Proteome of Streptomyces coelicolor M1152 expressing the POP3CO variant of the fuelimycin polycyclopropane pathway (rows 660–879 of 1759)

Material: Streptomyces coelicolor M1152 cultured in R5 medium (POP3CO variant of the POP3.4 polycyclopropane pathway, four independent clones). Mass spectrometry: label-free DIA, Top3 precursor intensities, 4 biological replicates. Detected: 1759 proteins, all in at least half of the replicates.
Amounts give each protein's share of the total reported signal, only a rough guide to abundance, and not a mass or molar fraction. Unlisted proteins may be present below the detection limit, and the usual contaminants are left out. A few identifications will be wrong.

symbol	accession	protein name	abundance (ppm)	seen in
nuoC	DYPLGGIPVEYK2	NADH-quinone oxidoreductase subunit C	260	4/4
SCO3727	TGTDLDLIAVAMQGGDPVR2	Putative stress response protein	260	4/4
SCO4792	TITGTDLVDSVFR2	Putative two-component system DNA-binding response regulator	260	4/4
SCO5543	ADQLAAVASGLTSLTAGASR2	Uncharacterized protein	250	4/4
SCO1777	GDSLILESEWDTPR2	Uncharacterized protein	250	4/4
SCO5265	IVSGTVNVVGTDEGSAR2	Uncharacterized protein	250	4/4
SCO4895	WFPLFDLPLR2	Putative ECF sigma factor	250	4/4
proA	DVVALPDPVGEIVR2	Gamma-glutamyl phosphate reductase	250	4/4
pyrF	GVAVLETTVQEAR2	Orotidine 5'-phosphate decarboxylase	250	4/4
SCO3298	ATAYPLDVTDR2	Putative oxidoreductase	250	4/4
SCO4884	FAEVPGAEEAVEK2	Putative lipoprotein	250	4/4
SCO0315	DEGAVDAVIEAFAR2	Putative decarboxylase	250	4/4
SCO3966	VVFVSTDPER2	Putative secreted protein	250	4/4
SCO2902	HAPAGTGGFGYDPILQPEGETR3	Non-canonical purine NTP pyrophosphatase	250	4/4
SCO0797	LPETGTHPLPPGLGEFPVR3	Putative integral membrane protein	250	4/4
SCO7652	EAWPYEGVR2	Putative acetyltransferase	250	4/4
SCO7472	GWPLYEVFVR2	Putative phenylacetic acid degradation protein PaaB	250	4/4
SCO1461	MFLDPARPGVEDLIDAIIAGVR3	Putative inosine monophosphate dehydrogenase	250	4/4
SCO3851	YHSLAAEPATVPAELEVTAR3	Putative glutamine amidotransferase	250	4/4
SCO4596	AHPGLGVLVLSQYVEER3	Putative two-component system response regulator	250	4/4
SCO3578	VLDVDALLEDPHNR3	Putative ion-transporting ATPase	250	4/4
SCO6660	VGSEAGTGETVVLR2	Uncharacterized protein	250	4/4
SCO4828	LAEHPDVDLVSFTGGLTSGVK3	Betaine aldehyde dehydrogenase	240	4/4
SCO0740	LLVLPPETEVR2	Putative hydrolase	240	4/4
sti1	EYAPVVVTVDGVWQGR2	Subtilase-type protease inhibitor	240	4/4
SCO1113	VWQLHPAAAEPDVVYAGTEPAALYR3	Uncharacterized protein	240	4/4
SCO4298	GIPFAQPPVGDAR2	Putative carboxylesterase	240	4/4
SCO4470	GHEAVVVSHQLPIWILR4	Putative phosphoglycerate mutase	240	4/4
grpE	SVAESLETTVAK2	Protein GrpE	240	4/4
SCO2915	TLDTLSSASAGEEGAVLK2	Uncharacterized protein	240	4/4
SCO2004	GSVLLEDLYK2	Putative formate dehydrogenase	240	4/4
SCO0922	VNHLNVLPQGAPER3	Putative reductase iron-sulfur protein	240	4/4
SCO4775	SSGWPVVPPPDLPARPVPR3	Serine/threonine protein kinase	240	4/4
SCO7511	LPWAELGVDIVLEATGR2	Glyceraldehyde-3-phosphate dehydrogenase	230	4/4
SCO3184	SQIDNDEFLR2	Putative penicillin acylase (EC 3.5.1.11)	230	4/4
SCO2668	EVTGIASALLGTADIVADPAGLAADFTR3	Uncharacterized protein	230	4/4
ectC	TYHITPGTMYLLDGHER4	L-ectoine synthase	230	4/4
SCO2917	IDSGDLLLVAHR3	Nicotinate phosphoribosyltransferase	230	4/4
SCO5400	LISLVEGASPQLR2	Putative transport system kinase	230	4/4
SCO5854	AEYAAGHLPGAVYVDLDR2	Sulfurtransferase	230	4/4
SCO3677	TDDWINFPWSVQPPVVR3	Putative purine phosphoribosyltransferase	230	4/4
orn	EAVFVPQPGPDSDTAR2	Oligoribonuclease	230	4/4
SCO2901	LQPGDPAPAFTLPDADGNEVSLSDHQGR3	Uncharacterized protein	230	4/4
SCO5775	VGPVPLMR2	Glutamate permease	230	4/4
SCO0204	EILELIGEGLTNR2	Putative luxR family two-component response regulator	230	4/4
SCO5998	IGEALDSEIVSLGYAGPMHLR3	Putative UDP-N-acetylglucosamine transferase	230	4/4
SCO1794	LGPDADGTPAFVGFNLR2	UPF0098 protein SCO1794	230	4/4
SCO3859	SVAAAGDIIDAADSLSSSHPELAEFLR3	Putative DNA-binding protein	220	4/4
carA	VEVTAHNHGFAVDAPLDQVSDTPYGR4	Carbamoyl-phosphate synthase small chain	220	4/4
rex	DFSYLGSYGTR2	Redox-sensing transcriptional repressor Rex	220	4/4
SCO4321	GLADVLGVLADVESK2	Uncharacterized protein	220	4/4
SCO0782	VSISSVIGDVAGR2	Putative ribose-phosphate pyrophosphokinase	220	4/4
dxr	SGALPFLGIMETVTR2	1-deoxy-D-xylulose 5-phosphate reductoisomerase	220	4/4
SCO2407	FTPTDAGLIPTGELAR2	Aldose 1-epimerase	220	4/4
SCO1199	VPLADAADAVQR2	Putative oxidoreductase	220	4/4
glpF	GAGPVLGVFSTGPEIR2	Probable glycerol uptake facilitator protein	220	4/4
sigR	EIADIMGTPIGTVMSR2	ECF RNA polymerase sigma factor SigR	220	4/4
SCO6549	SFLLDLPAPLSDAGR2	Uncharacterized protein	220	4/4
glkA	AEVLLALGDGTPDGIEGK2	Glucokinase	220	4/4
SCO4026	IVVSTYPER2	Putative ATP binding protein	220	4/4
cmk	DIGTTVLPDADLK2	Cytidylate kinase	220	4/4
SCO4594	STPM(UniMod:35)GSLDAPFNPISLALGAEASFVAR3	Putative oxidoreductase	220	4/4
SCO5405	GLFAVLTEHGLETMR2	Putative transcriptional regulator	210	4/4
SCO3405	DLLIVGVLK2	Putative hypoxanthine phosphoribosyltransferase	210	4/4
SCO3205	GQFAILTDEGYEVLR2	Putative MarR-family transcriptional repressor	210	3/4
SCO5144	AQEAYELGIATR2	Putative acyl CoA isomerase	210	4/4
SCO7473	LTELPGGDFAFAVVR2	Putative phenylacetic acid degradation protein PaaC	210	4/4
clpX	LFELDGVELDFER2	ATP-dependent Clp protease ATP-binding subunit ClpX	210	4/4
SCO7654	DSAAAADLELTR2	Putative oxidoreductase	210	4/4
SCO6743	VVATDVIHPHVPANR4	Putative transcriptional accessory protein	210	4/4
SCO3857	LTSVDGTGEAVLDPEVQAK2	Putative regulatory protein	210	4/4
SCO0888	ILALVGSLR2	Putative secreted protein	210	2/4
SCO2161	VAVQPGGC(UniMod:4)SGLR2	Uncharacterized protein	210	4/4
SCO5115	SVTNLAVLGLHDR3	BldKD, putative ABC transporter intracellular ATPase subunit	210	4/4
SCO0199	QDLAEVFQLHAEGR3	Putative alcohol dehydrogenase	210	3/4
SCO5152	VDVELDVMSDEQR2	Putative ATP-binding protein	210	4/4
SCO4498	TATNVAGQALVPVIVSAR2	Putative proton transport protein	210	4/4
SCO1393	AAGTRPDEPALLYVDETHEPAPVTWAELR4	Acetoacetyl-CoA synthetase	210	4/4
hemB	DAAGTAGTDPDGILQVALR2	Delta-aminolevulinic acid dehydratase	210	4/4
SCO4637	VVTDWTGDPGAVVEYGVR2	Uncharacterized protein	210	4/4
SCO0993	LPVDALDVVVTDTFDVEGLTELLHR3	Uncharacterized protein	210	4/4
SCO3843	SEVQPVEIAGALQR2	Uncharacterized protein	210	4/4
atpB	LQMVAEAGYDFIR2	ATP synthase subunit a	200	4/4
SCO2606	ALEPTGVDVDWYTTR2	Uncharacterized protein	200	4/4
SCO1989	GLGNIFPEAHER3	Probable proline iminopeptidase	200	4/4
SCO1621	SWPDELSGGMQQR2	Glycine betaine transport ATP-binding protein	200	4/4
pyrE	EAGAEVVAVATIVDR2	Orotate phosphoribosyltransferase	200	4/4
SCO5195	VDLGAEGQPVLAR2	Uncharacterized protein	200	4/4
SCO6756	TVELPENLGIPGGR2	Putative glycosyltransferase	200	4/4
SCO6487	LAEAGIEPTLLER2	Putative aminoacylase	200	4/4
SCO2462	SQVAAADLIDALGGR2	Putative sugar kinase	200	4/4
cobQ	ESVVAPPVGEDVLR2	Cobyric acid synthase	200	4/4
SCO2637	LVGGPLGSSETTRPTIK3	Putative serine protease (Putative secreted protein)	200	4/4
SCO1919	SATDGLVSELR2	Uncharacterized protein	200	4/4
SCO3845	LVEATIPEGDLNDAR2	Uncharacterized protein	200	4/4
SCO3063	GAAEPPQPPATHGVR3	Putative two-component system reponse regulator	200	4/4
SCO7463	DHYTELENDYGK2	Putative sensor histidine kinase	200	4/4
SCO2043	LDGFDVVGSSPEALVK2	Putative anthranilate synthase component I	200	4/4
SCO3381	ESFPEVPIEVEVDTLHQLR3	Nicotinate-nucleotide pyrophophorylase	190	4/4
SCO6003	PAATFVLDEAAVR2	Putative DNA-binding protein	190	4/4
SCO0277	ADFPIYFIDDETAVR2	Uncharacterized protein	190	4/4
SCO4957	MPGPDQDLLDVLDLVQR3	Putative membrane protein	190	4/4
rlmN	NLSTAEIVHQIVDGMR3	Probable dual-specificity RNA methyltransferase RlmN	190	4/4
SCO6216	GVGPVALETTIR2	Uncharacterized protein	190	4/4
SCO7072	EADRLTALDSPIGDADHGSNLQR3	Uncharacterized protein	190	4/4
SCO2237	VGFHVDIDQEVMPGMR3	Putative lyase	190	4/4
SCO6466	FLDGNGEPVAPGGGGLAGLVSADLSGLDSR3	Putative transferase	190	4/4
SCO3913	GDLEIRPTTAEDIPAVVAMLADDPLGAR3	Uncharacterized protein	190	4/4
SCO6979	VDGIAVTLAKPDALR3	Probable solute-binding lipoprotein	190	4/4
SCO5749	EPAGLLAELSAR2	Two-component regulator	190	4/4
SCO4058	WIGTPSRDESAPSTLVEFWIDER3	Uncharacterized protein	190	4/4
SCO1806	ALENDLVVSDLQVSR2	Putative ABC transporter ATP-binding protein	190	4/4
SCO4886	TLILDEPTAVLVPQEVDALFDNLR3	Putative sugar ABC transporter ATP-binding protein	190	4/4
SCO5592	GIVDNPDDVQVASR2	UPF0109 protein SCO5592	190	4/4
SCO3844	LTTPTPIGPGAPIR2	Putative secreted protein	190	4/4
SCO2616	AVGEPESVDIDGAVMK2	Putative membrane protein	190	4/4
add1	GLTLEEVVEAVNEGFR2	Adenosine deaminase 1	190	4/4
SCO1857	GAPVDEVLGLVEAALR2	Putative bifunctional protein (CbiGH)	190	4/4
SCO1838	GADAELDATIAEYQEAFTWWR3	Putative enoyl-CoA hydratase/isomerase	180	4/4
SCO4181	SPLLSLPGAVPAEGVDEGVAAHYGDLFR3	Uncharacterized protein	180	4/4
SCO2150	YGPEGADIAK2	Cytochrome C heme-binding subunit	180	4/4
SCO5717	ILAIDANPDAGTLGR2	Uncharacterized protein	180	4/4
SCO3565	SPEAIEAVAR2	Putative integral membrane transport protein	180	4/4
SCO5973	EFIDSLVSHYVLDGGR3	Putative phosphatase	180	4/4
SCO6717	LLYALEEVVEQELNR3	Putative acyl-[acyl-carrier protein] desaturase	180	4/4
pth	AADAVEALVIEGLER2	Peptidyl-tRNA hydrolase	180	4/4
SCO1517	NSIGAVLSDDEYNSIVHGIEHDLK4	Putative secreted protein	180	4/4
SCO6826	SAALLTGADNVGTPNFNR2	Uncharacterized protein	180	4/4
SCO1337	FLVPGPVDDVTVR2	Putative oxidoreductase	180	4/4
SCO1197	EAAVVLEELGR2	Putative acyl-CoA dehydrogenase	180	4/4
tdh	NVVITDVSEER2	L-threonine 3-dehydrogenase	180	3/4
SCO1872	MLPETLPALTEHTITDR3	Putative IclR-family transcriptional regulator	180	4/4
fbiC	GMPDAELDELVAAVAVAR3	FO synthase	180	4/4
ackA	VVHGGEFFSEPTLIDENVLTEIER3	Acetate kinase	180	4/4
SCO5662	GIDEGAFMDAIEDAR2	Aminodeoxyfutalosine deaminase	180	4/4
SCO1788	GLLTGQPEVTGDAEGGFR2	Uncharacterized protein	180	4/4
SCO6169	LDLLYGVTQLIAVER2	Putative regulatory protein	180	4/4
SCO1382	VEMPSNQPIVLLR2	Uncharacterized protein	180	4/4
SCO5289	QLAVIESLEER2	Histidine kinase	180	4/4
SCO5655	YLDGLAGLFVVQAGHGR3	Putative aminotransferase	180	4/4
SCO0977	EWLVAHPGLF2	Uncharacterized protein	180	4/4
hemH	SLAELPAEVR2	Probable ferrochelatase	180	4/4
SCO4397	GGAASLQEAFLELVGAGGR2	Putative ABC transport system ATP-binding protein	180	4/4
SCO2925	VAVVEPGVVNATLSR2	Putative oxidoreductase subunit	180	4/4
SCO3188	GVLFDAVAALPASGER2	Purine nucleoside phosphorylase	180	4/4
SCO2438	GGEPPADPEGFLR2	Putative secreted protein	180	4/4
SCO2014	SPIPLLAFTPEPATR2	Pyruvate kinase	180	3/4
SCO4444	FSPQTEPEAAEVVAAVEER3	Glutathione peroxidase	180	4/4
SCO2140	IPGVEGTDTHVAFR3	Putative transcriptional regulator	180	4/4
SCO3026	AVLIAGPGAAATHAADLLGTLAGAGSPVTR3	Uncharacterized protein	170	4/4
SCO6471	ANNLQAIDGPYLQIR2	Putative citratelyase	170	4/4
SCO3091	LLFKPGELGLAR3	Cyclopropane-fatty-acyl-phospholipid synthase	170	4/4
SCO3328	VPEQAVHEYLR2	Uncharacterized protein	170	4/4
SCO4137	GVEQQIEVLAR2	Uncharacterized protein	170	4/4
ptsH	PASIFVR2	Phosphocarrier protein HPr	170	4/4
nrdB	EQVTDMLR2	Ribonucleoside-diphosphate reductase subunit beta	170	4/4
SCO0222	ETTHPVYGYPLR3	Putative acetyltransferase	170	4/4
SCO6821	ALEITGHPFFLGSLFQPELSSAPGSEHK4	Putative transferase	170	4/4
proB	ADLLVLLSDVDGVYDGDPSRPGTSR3	Glutamate 5-kinase	170	4/4
arcA	DALLFDDVLWVR2	Arginine deiminase	170	4/4
SCO4185	GSLVVLGADGAVELALGEVTAPVFPR3	Uncharacterized protein	170	4/4
SCO1631	EVVEELFVR2	Putative helicase	170	4/4
SCO4963	GIEIDDIGLR2	Putative ABC transporter ATP-binding protein	170	4/4
SCO2088	DLIAQVLR2	UDP-N-acetylmuramoyl-tripeptide--D-alanyl-D-alanine ligase	170	4/4
scoF	ELQEGQAVTFDITQGQK2	Cold shock protein ScoF	170	4/4
ectB	ALIDYLER2	Diaminobutyrate--2-oxoglutarate transaminase	170	4/4
dnaJ1	VPTLGGPSVTLK2	Chaperone protein DnaJ 1	170	4/4
yidC	VESLGASLTDVR2	Membrane protein insertase YidC	170	4/4
SCO1622	GLLDFIDR2	5'-3' exonuclease	170	4/4
mutM	PELPEVEVVR2	Formamidopyrimidine-DNA glycosylase	170	4/4
SCO4975	EVAVVAPDPADPAAR2	Uncharacterized protein	170	4/4
SCO0203	FEGLGPGVAVPIGSSAEAR2	Putative two-component sensor	160	4/4
SCO1809	NVLVIGHNPGMEALTEILAGSAEDEVR3	Uncharacterized protein	160	4/4
SCO2371	IYNPLGQQYESVDR2	Pyruvate dehydrogenase E1 component	160	4/4
SCO4411	PFLHAALGVADTDGDGAVTVADTAR3	Putative calcium binding protein	160	4/4
SCO4858	PAGTLYR2	Putative succinate dehydrogenase membrane subunit	160	4/4
SCO6449	IDYALDGPVPWTAEEPR2	Putative dehydrogenase	160	4/4
murD	GATFDELVAGAAK2	UDP-N-acetylmuramoylalanine--D-glutamate ligase	160	4/4
SCO4633	FLIVSSMGADPGHQGDEIFDVYLR3	Uncharacterized protein	160	4/4
nadA	DEVIQFADVTGDSFK2	Quinolinate synthase A	160	4/4
SCO0256	VTPLLETDLDEFEQVMAVNLR3	Putative short chain oxidoreductase	160	4/4
SCO3823	VVVPAGQLLPVPQGLDVK2	Putative quinone oxidoreductase	160	4/4
SCO6836	LQIVTLLANETLC(UniMod:4)TTHLVEETGAR3	Putative ArsR-family transcriptional regulator	160	4/4
SCO3807	SLVDAGAEILVVPAGWPER3	Putative hydrolase	160	4/4
SCO6163	LPISGGGEVPELIR2	Putative sensor kinase	160	4/4
SCO3027	PLEAGLLEILAC(UniMod:4)PAC(UniMod:4)HAPLE	Uncharacterized protein	160	4/4
SCO1638	SIDKPEVDFPGGEPPADLEIK3	Peptidyl-prolyl cis-trans isomerase	160	4/4
SCO6124	DTDVVAHGIR2	Uncharacterized protein	160	4/4
hflX	DVGATDVPEIVVINK2		160	4/4
SCO2969	SVPQVLDLVGLGGK2	Cell division ATP-binding protein	160	4/4
SCO2986	VELPEGLDEETGR2	Uncharacterized protein	160	4/4
SCO0788	AVTDVLEAAAAFGITVHDLDDPDVVR3	Uncharacterized protein	160	4/4
SCO2837	IEIYTPPYLYR2	Putative secreted protein	160	4/4
SCO3261	LLQNVLEVLSDGLLPDGYSPVR3	Putative ATP-binding protein	160	4/4
SCO3941	NDAEEVWDLFR2	Putative serine/threonineprotein kinase	160	4/4
SCO7327	LGGQADVQGVR2	Histidine kinase	160	4/4
SCO5774	GQAEGAMAIGLR2	Glutamate permease	150	4/4
SCO6816	APPPPESGNFAIVGGNLETR3	Putative ABC transporter binding lipoprotein	150	4/4
SCO2520	AAEQSILATSTSVDR2	Putative membrane protein	150	4/4
thiE	ADVLHLGQGDLPVPAAR3	Thiamine-phosphate synthase	150	4/4
SCO4912	DQYVAEVADAEGLSK2	Putative aldehyde dehydrogenase	150	4/4
rpe	ATDTPLDC(UniMod:4)HLMIEAPDR3	Ribulose-phosphate 3-epimerase	150	4/4
SCO4797	TIVESGAGPATVLEAILER2	DNA helicase	150	4/4
SCO6658	SWLLDLAVNALDDDHHLEK4	6-phosphogluconate dehydrogenase	150	4/4
SCO4923	SAPFIDGIDGDHGNVIGLSLPLLR3	Maf-like protein SCO4923	150	4/4
SCO2216	LLEAHDFEIAAAVETGPELSR3	Putative two-component system response regulator	150	4/4
SCO6484	ALAAGEPVPDELRDEAEDLEYAAVR3	Uncharacterized protein	150	4/4
SCO7221	GGAAVFDILR2	Putative polyketide synthase	150	4/4
SCO5354	ASDAALGGTVEALR2	Homoserine dehydrogenase	150	4/4
SCO4436	MDISIHTTVLPHDDPDASLAFYR3	Putative lyase	150	4/4
SCO6829	VVEIAPGMVHTEEFSLNR3	Putative oxidoreductase	150	4/4
SCO5972	TVVVTTPNVEYNVR2	Uncharacterized protein	150	4/4
SCO1054	LLTALGALER2	Putative aminotransferase	150	4/4
galK	QIPFDLAAEGMR2	Galactokinase	150	4/4
SCO6960	DLGPVALPR2	Uncharacterized protein	150	4/4
SCO1938	ADAYAPGDTDLSWTR2	Uncharacterized protein	150	4/4
tal1	LADQGVSVWLDDLSR2	Transaldolase 1	150	3/4
SCO1543	DAVAPGASAPSLGSGSGSPR2	Putative membrane protein	150	4/4
SCO4232	VPADNAEFVGVR2	Putative transcriptional factor regulator	150	4/4
SCO4323	AAGADVVLADLTAFPEWLAAYR3	Putative hydrolase	150	4/4